**rplV (Large ribosomal subunit protein uL22), Proteus mirabilis**

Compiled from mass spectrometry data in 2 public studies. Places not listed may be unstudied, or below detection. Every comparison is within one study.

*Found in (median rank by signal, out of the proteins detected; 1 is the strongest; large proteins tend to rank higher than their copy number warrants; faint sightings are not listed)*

* cultured cells; rank 210 of 1700 (1 study)
* biofilm (Proteus mirabilis with Escherichia coli with Enterococcus faecalis); rank 1400 of 5700 (1 study)
* biofilm (Proteus mirabilis with Escherichia coli); rank 1500 of 5300 (1 study)
* biofilm (Proteus mirabilis with Enterococcus faecalis); rank 1600 of 5000 (1 study)